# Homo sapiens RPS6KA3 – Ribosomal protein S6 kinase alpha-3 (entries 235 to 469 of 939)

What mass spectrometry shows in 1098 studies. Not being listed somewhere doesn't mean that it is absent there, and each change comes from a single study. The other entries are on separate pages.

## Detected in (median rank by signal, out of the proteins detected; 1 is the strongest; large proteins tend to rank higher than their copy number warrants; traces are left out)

- OCI-AML3 cells [no. 1400 of 5200 (2 studies, 1200 to 1600)]
- VCaP cells [no. 1600 of 6300 (2 studies, 1500 to 1700)]
- mesangial cells [no. 1700 of 6800 (1 study)]
- thyroid gland [no. 1300 of 4100 (2 studies, 990 to 1600)]
- liver sinusoidal endothelial cells [no. 1700 of 6800 (1 study)]
- HK-2 cells (Homo sapiens with Severe acute respiratory syndrome coronavirus 2) [no. 1300 of 4300 (1 study)]
- transplanted colon organoids [no. 1400 of 4700 (1 study)]
- K562 cells [no. 1600 of 6100 (21 studies, middle half 1100 to 2100)]
- SK-MEL-147 cells [no. 1800 of 8000 (1 study)]
- RKO cells [no. 1600 of 5900 (7 studies, 960 to 2700)]
- A431 cells [no. 1600 of 6200 (4 studies, 1400 to 3900)]
- EBC-1 cells [no. 1800 of 7100 (1 study)]
- Calu-3 cells (Homo sapiens with Severe acute respiratory syndrome coronavirus 2) [no. 1800 of 7400 (4 studies, 370 to 2100)]
- CD4+ CAR-T cells [no. 1500 of 5100 (1 study)]
- adipose tissue mast cells [no. 1100 of 3000 (1 study)]
- PL-21 cells [no. 1600 of 5700 (1 study)]
- colon [no. 1400 of 4400 (6 studies, 740 to 2100)]
- reticulocytes [no. 720 of 1200 (1 study)]
- glioma stem cells [no. 1800 of 7000 (3 studies, 1300 to 3000)]
- skeletal muscle fibers [no. 1000 of 2300 (6 studies, 710 to 1200)]
- KM12C cells [no. 1800 of 6800 (1 study)]
- stem cell-derived islets [no. 1500 of 4700 (1 study)]
- synovial fibroblasts [no. 1700 of 6000 (1 study)]
- MelJuSo cells [no. 1500 of 5000 (2 studies)]
- UM-UC-3 cells [no. 1400 of 4100 (2 studies, 1100 to 1700)]
- pancreas [no. 1500 of 4500 (5 studies, 1200 to 1600)]
- hTERT RPE-1 cells [no. 1900 of 7100 (3 studies, 1800 to 2800)]
- pleura [no. 1600 of 5500 (1 study)]
- SW48 cells [no. 1300 of 3400 (1 study)]
- retinal pigment epithelium [no. 1900 of 7100 (1 study)]
- OMM2.5 cells [no. 1300 of 3400 (1 study)]
- MIA PaCa-2 cells [no. 1700 of 6100 (8 studies, middle half 1200 to 2800)]
- parietal cortex [no. 1300 of 3700 (1 study)]
- MOLT-4 cells [no. 1700 of 5600 (2 studies, 1100 to 2200)]
- epithelial cells [no. 1200 of 2900 (1 study)]
- ovarian clear cell carcinoma cells [no. 1700 of 6100 (1 study)]
- HEK293T cells (Homo sapiens with Severe acute respiratory syndrome coronavirus 2) [no. 1600 of 5200 (1 study)]
- SiHa cells (Homo sapiens with Human papillomavirus type 16) [no. 1400 of 3900 (1 study)]
- colorectal adenoma [no. 1600 of 5200 (2 studies, 1500 to 1700)]
- U937 cells [no. 1700 of 5800 (5 studies, 1100 to 1900)]
- glioblastoma stem cells [no. 1300 of 3400 (1 study)]
- BJ-5ta cells [no. 1800 of 6400 (1 study)]
- 1BR3-hTERT cells [no. 1900 of 7400 (1 study)]
- hepatic stellate cells [no. 1800 of 6400 (1 study)]
- TIG-3 cells [no. 1800 of 6700 (1 study)]
- temporal lobe [no. 1400 of 3800 (1 study)]
- embryoid bodies [no. 1900 of 7200 (1 study)]
- metastatic pancreatic ductal adenocarcinoma tumor [no. 1900 of 7000 (1 study)]
- gastric tumor tissue immune cells [no. 920 of 1600 (1 study)]
- vertebra bone marrow [no. 1700 of 5400 (1 study)]
- T-REx-293 cells [no. 1900 of 7100 (2 studies, 1200 to 2700)]
- CD34+ bone marrow cells [no. 1500 of 4100 (1 study)]
- A549-ACE2 cells (Homo sapiens with Severe acute respiratory syndrome-related coronavirus) [no. 1700 of 5700 (1 study)]
- sonicate fluid [no. 1200 of 2700 (1 study)]
- patient-derived tumoroids [no. 1900 of 6600 (1 study)]
- kidney tubular epithelial cells [no. 2200 of 9200 (1 study)]
- RCC4 cells [no. 1800 of 6300 (1 study)]
- cerebral organoids [no. 1900 of 6800 (5 studies, 990 to 3100)]
- HEK293T cells [no. 1700 of 5500 (39 studies, middle half 1400 to 2200)]
- nasal epithelium ALI culture [no. 1500 of 4300 (1 study)]
- HAP1 cells [no. 2000 of 7100 (10 studies, middle half 1600 to 2600)]
- SKOV3-IP1 cells [no. 1900 of 6300 (1 study)]
- lung [no. 1400 of 3400 (7 studies, 640 to 2700)]
- platelets [no. 1400 of 3500 (5 studies, 860 to 1900)]
- BT-20 cells [no. 2100 of 8100 (1 study)]
- rectal cancer [no. 1500 of 4000 (1 study)]
- Ramos cells [no. 1800 of 5500 (4 studies, 1500 to 2700)]
- H4 neuroglioma cells [no. 1400 of 3500 (1 study)]
- adrenal gland [no. 1900 of 6300 (3 studies, 1300 to 2400)]
- Panc 10.05 cells [no. 1700 of 5500 (1 study)]
- tumor pericytes [no. 1800 of 5600 (1 study)]
- OPM-2 cells [no. 2100 of 8100 (1 study)]
- SIG-M5 cells [no. 1800 of 5800 (1 study)]
- LX-2 cells [no. 2000 of 7300 (2 studies, 1700 to 2400)]
- placenta barrier model [no. 2000 of 7000 (1 study)]
- cartilage chondrocytes [no. 1300 of 3100 (1 study)]
- iPSC-derived neurons [no. 2100 of 7500 (4 studies, 910 to 4700)]
- stratum corneum [no. 1400 of 3500 (1 study)]
- MRC-5 cells [no. 1600 of 4700 (2 studies, 970 to 2300)]
- KGN cells [no. 1500 of 4100 (3 studies, 1400 to 2400)]
- germinal vesicle oocytes [no. 1800 of 6000 (1 study)]
- microglia [no. 2000 of 7200 (1 study)]
- AML cells [no. 1800 of 5800 (4 studies, 1700 to 1900)]
- cultured breast cell line [no. 2000 of 6900 (1 study)]
- bone marrow mesenchymal stem cells [no. 1800 of 5500 (2 studies, 1300 to 2300)]
- nasal secretions [no. 890 of 1400 (1 study)]
- imBMEP-A cells [no. 1400 of 3500 (1 study)]
- fibroblasts (Homo sapiens with Murine respirovirus) [no. 2100 of 7300 (1 study)]
- NBL-S cells [no. 1500 of 3900 (1 study)]
- Calu-3 cells [no. 2100 of 7400 (2 studies)]
- OCI-AML5 cells [no. 1900 of 5900 (1 study)]
- colon mucosa [no. 1500 of 3700 (4 studies, 910 to 1900)]
- colorectal tumor [no. 1500 of 4000 (5 studies, 1000 to 1600)]
- bone marrow reticulocytes [no. 1000 of 1700 (1 study)]
- MD55A3 cells [no. 2100 of 7700 (1 study)]
- breast [no. 2000 of 6600 (2 studies, 1500 to 2500)]
- nasal epithelium ALI culture (Homo sapiens with Severe acute respiratory syndrome coronavirus 2) [no. 1600 of 4300 (1 study)]
- LS174T cells [no. 1700 of 4700 (2 studies, 1400 to 2000)]
- NCI-H838 cells [no. 1400 of 3100 (1 study)]
- RPMI-8226 cells [no. 1900 of 6200 (2 studies, 1200 to 2700)]
- HUVEC [no. 2000 of 6500 (5 studies, 1100 to 2900)]
- bronchial epithelial cells (Homo sapiens with Severe acute respiratory syndrome-related coronavirus) [no. 1800 of 5400 (1 study)]
- LNCaP AI cells [no. 2000 of 6700 (1 study)]
- iPSC-derived cardioids [no. 1700 of 4600 (1 study)]
- SCaBER cells [no. 1800 of 5400 (1 study)]
- trophectoderm-like cells [no. 2300 of 8600 (1 study)]
- iPSC-derived midbrain progenitor cells [no. 2000 of 6700 (1 study)]
- UMRC-2 cells [no. 1200 of 2400 (1 study)]
- MDA-MB-231 cells [no. 1800 of 5300 (26 studies, middle half 1400 to 2600)]
- ARPE-19 cells [no. 2000 of 6600 (2 studies, 1600 to 2500)]
- NB1 cells [no. 2300 of 8300 (2 studies, 1700 to 2900)]
- terminal ileum [no. 980 of 1500 (1 study)]
- skull bone marrow [no. 1700 of 4300 (1 study)]
- muscle-tendon tissue [no. 1400 of 3000 (1 study)]
- T24 cells [no. 1900 of 5700 (3 studies, 1600 to 2100)]
- bronchial epithelial cells (Homo sapiens with Severe acute respiratory syndrome coronavirus 2) [no. 1900 of 5400 (1 study)]
- induced neurons [no. 2100 of 7000 (4 studies, 1800 to 3600)]
- right atrium [no. 1800 of 5200 (2 studies, 1400 to 2200)]
- skin fibroblasts [no. 1700 of 4300 (8 studies, middle half 1400 to 1900)]
- iPSC-derived macrophages [no. 1700 of 4500 (4 studies, 1000 to 2400)]
- cardiac organoids [no. 2100 of 6600 (1 study)]
- bronchial epithelial cells [no. 1900 of 5500 (1 study)]
- HEL92.1.7 cells [no. 1900 of 5800 (1 study)]
- HaCaT cells (Homo sapiens with Human alphaherpesvirus 1) [no. 1900 of 5800 (1 study)]
- proximal colon [no. 1000 of 1600 (1 study)]
- bone marrow stromal stem cells [no. 1600 of 3700 (1 study)]
- small airway [no. 1300 of 2600 (1 study)]
- HaCaT cells [no. 1900 of 5800 (5 studies, 910 to 2600)]
- D283 Med cells [no. 2500 of 9600 (1 study)]
- SK-N-SH cells (Homo sapiens with Severe acute respiratory syndrome coronavirus 2) [no. 1800 of 4600 (1 study)]
- stem cell-derived cardiomyocyte aggregates [no. 1600 of 4000 (1 study)]
- bladder cancer cell lines [no. 1800 of 4900 (1 study)]
- bone marrow mesenchymal stromal cells [no. 2000 of 5800 (1 study)]
- H4 cells [no. 1900 of 5100 (1 study)]
- A2780 cells [no. 2200 of 7300 (3 studies, 1400 to 2800)]
- circulating osteoprogenitor cells [no. 1400 of 2900 (1 study)]
- BJ fibroblasts [no. 1300 of 2500 (1 study)]
- EA.hy926 cells [no. 2300 of 7900 (2 studies, 1900 to 2700)]
- MCF-7 cells [no. 2100 of 6400 (21 studies, middle half 1300 to 2500)]
- tonsil [no. 1600 of 3600 (2 studies, 1300 to 1900)]
- iPSC-derived astrocytes (Homo sapiens with JC polyomavirus) [no. 2300 of 7600 (1 study)]
- RPE1 cells [no. 1900 of 5100 (2 studies, 1400 to 2300)]
- cortical organoids [no. 1800 of 4900 (4 studies, 720 to 2300)]
- AsPC-1 cells [no. 1900 of 5300 (2 studies, 1900 to 2000)]
- ME-1 cells [no. 2000 of 5800 (1 study)]
- U251 cells [no. 1900 of 5400 (3 studies, 1400 to 2400)]
- endometrium [no. 1700 of 4000 (1 study)]
- pericytes [no. 2100 of 6500 (1 study)]
- AC16 cells [no. 2100 of 6500 (2 studies, 1100 to 3100)]
- jejunal mucosa [no. 2100 of 6400 (1 study)]
- macrophages [no. 1600 of 3600 (2 studies)]
- mesenchymal stem cells [no. 2100 of 6300 (3 studies, 1700 to 2300)]
- SD-1 cells [no. 2000 of 5700 (1 study)]
- distal colon [no. 1100 of 1600 (1 study)]
- sputum [no. 1400 of 2600 (1 study)]
- PLB-985 cells [no. 2100 of 5900 (1 study)]
- THP-1 macrophages [no. 1900 of 5200 (6 studies, 1100 to 2800)]
- esophagus [no. 2100 of 5900 (2 studies, 1800 to 2300)]
- iPSC-derived astrocytes [no. 2200 of 6800 (3 studies, 2200 to 3300)]
- lung adenocarcinoma cells [no. 2300 of 7100 (2 studies, 1300 to 3300)]
- COR-L24 cells [no. 2500 of 8500 (1 study)]
- mammary epithelial and breast cancer cell lines [no. 1800 of 4300 (1 study)]
- jejunal enterocytes [no. 2100 of 6200 (1 study)]
- heart left ventricle [no. 2000 of 5500 (3 studies, 1700 to 2100)]
- ovarian tumor [no. 2300 of 7300 (3 studies, 2000 to 2600)]
- ileum [no. 1600 of 3500 (1 study)]
- H1299 cells [no. 2300 of 7300 (3 studies, 1400 to 2600)]
- RS4;11 cells [no. 2100 of 5800 (1 study)]
- iPSC-derived neural cells [no. 2500 of 8300 (1 study)]
- JHOC-5 cells [no. 2300 of 6900 (2 studies, 2000 to 2500)]
- trophoblast stem cells [no. 1800 of 4400 (1 study)]
- fibroblastic foci [no. 1400 of 2700 (1 study)]
- HD-MB03 cells [no. 1800 of 4300 (2 studies, 580 to 3000)]
- OVSAHO cells [no. 1900 of 5000 (1 study)]
- T2 cells [no. 1900 of 4700 (1 study)]
- skin organoid epidermis [no. 2400 of 7100 (1 study)]
- iPSC-derived dopaminergic neurons [no. 2600 of 8800 (1 study)]
- breast tumor [no. 2000 of 4900 (3 studies, 1200 to 2300)]
- white matter [no. 2400 of 6900 (1 study)]
- RC-K8 cells [no. 2500 of 7800 (1 study)]
- LNCaP-abl cells [no. 1200 of 1900 (1 study)]
- HEL cells [no. 2100 of 5500 (1 study)]
- MOLM-13 cells [no. 2200 of 5800 (3 studies, 2000 to 2400)]
- craniopharyngioma [no. 2100 of 5300 (1 study)]
- MM.1S cells [no. 2200 of 5900 (7 studies, 1100 to 2300)]
- HCT116 cells [no. 2200 of 5900 (24 studies, middle half 1600 to 2600)]
- dermal lymphatic endothelial cells [no. 2000 of 4600 (1 study)]
- KM12 cells [no. 2100 of 5500 (2 studies, 1500 to 2700)]
- granulosa cells [no. 2000 of 4600 (3 studies, 1900 to 2400)]
- kidney organoids [no. 1800 of 3800 (2 studies, 1600 to 2000)]
- THP-1 cells (Homo sapiens with Semliki Forest virus) [no. 2000 of 4900 (1 study)]
- OCI-AML2 cells [no. 2100 of 5200 (2 studies)]
- Burkitt lymphoma tumor [no. 2000 of 4900 (1 study)]
- DKFZ-BT66 cells [no. 2200 of 5700 (1 study)]
- coronary artery smooth muscle cells [no. 1800 of 3700 (2 studies, 1500 to 2000)]
- C1R cells [no. 1400 of 2200 (1 study)]
- 2-cell embryo [no. 2300 of 6100 (1 study)]
- cytotrophoblast progenitor cells [no. 1600 of 2900 (1 study)]
- brain microvascular endothelial cells [no. 2000 of 4900 (5 studies, 1900 to 3000)]
- trophectoderm stem cells [no. 1600 of 3000 (1 study)]
- WI-38 cells [no. 1500 of 2500 (1 study)]
- fibroblasts (Homo sapiens with human cytomegalovirus) [no. 2400 of 6600 (1 study)]
- hepatocyte-like cells [no. 1700 of 3300 (1 study)]
- meibomian gland carcinoma cells [no. 1800 of 3800 (1 study)]
- skin [no. 1800 of 3600 (8 studies, middle half 1400 to 1800)]
- OE19 cells [no. 1700 of 3200 (1 study)]
- MCF10A cells [no. 2400 of 6400 (6 studies, 1200 to 3100)]
- dental pulp stem cells [no. 1900 of 4400 (1 study)]
- LP-1 cells [no. 2700 of 8100 (1 study)]
- AMO-1 cells [no. 2100 of 5300 (1 study)]
- pelvis bone marrow [no. 2200 of 5500 (1 study)]
- pelvis [no. 2200 of 5400 (1 study)]
- exocrine pancreas [no. 2300 of 5800 (2 studies, 1800 to 2700)]
- HK-2 cells [no. 2000 of 4600 (2 studies, 1400 to 2600)]
- CHME3 cells [no. 1800 of 3800 (1 study)]
- tumor [no. 2300 of 6200 (1 study)]
- left atrium [no. 2200 of 5300 (1 study)]
- telencephalic organoids [no. 2300 of 5900 (1 study)]
- Merkel cell carcinoma xenograft tumor (Homo sapiens with Mus musculus) [no. 3100 of 11000 (1 study)]
- dermal fibroblasts [no. 2200 of 5700 (9 studies, middle half 1700 to 2300)]
- Ewing sarcoma cells [no. 2600 of 7300 (1 study)]
- SK-N-BE(2) cells [no. 2400 of 6600 (2 studies, 2300 to 2500)]
- KCNR cells [no. 2800 of 8700 (1 study)]
- Jurkat cells [no. 2400 of 6700 (12 studies, middle half 1600 to 2700)]
- THP-1 cells (Homo sapiens with Mycobacterium marinum) [no. 1700 of 3100 (1 study)]
- cerebellum [no. 1700 of 3400 (2 studies, 1500 to 2000)]
- A673 cells [no. 2300 of 5900 (2 studies, 1500 to 3100)]
- epithelium overlying fibroblastic foci [no. 1500 of 2500 (1 study)]
- endothelial colony forming cells [no. 2700 of 8300 (1 study)]
- enteroids [no. 2400 of 6300 (1 study)]
- brain endothelial cells [no. 2800 of 8500 (1 study)]
- neural progenitor cells [no. 2600 of 7300 (3 studies, 1500 to 3600)]
- liver [no. 2100 of 4900 (13 studies, middle half 1500 to 2700)]
- pluripotent stem cell-derived neurons [no. 1900 of 4100 (1 study)]
- fibroblasts [no. 2500 of 6800 (5 studies, 2100 to 3900)]